# Streptomyces coelicolor SCO3480 – 3,6-anhydro-alpha-L-galactonate cycloisomerase

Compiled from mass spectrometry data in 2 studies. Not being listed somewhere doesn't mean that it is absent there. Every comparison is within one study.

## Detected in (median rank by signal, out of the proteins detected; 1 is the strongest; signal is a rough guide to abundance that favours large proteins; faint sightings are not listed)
cultured cells — no. 530 of 2000 (2 studies, 110 to 950)

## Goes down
strain 8H1B vs wild type — Streptomyces coelicolor colonies grown on SFM agar — 4.6-fold (n=3)
strain 9H1B vs wild type — Streptomyces coelicolor colonies grown on SFM agar — 6.3-fold (n=3)
atrA overexpression vs empty vector, both in scbA deletion strain, 27 h — Streptomyces coelicolor A3(2) scbA deletion strains grown on solid 79NG medium — 2.6-fold (n=3)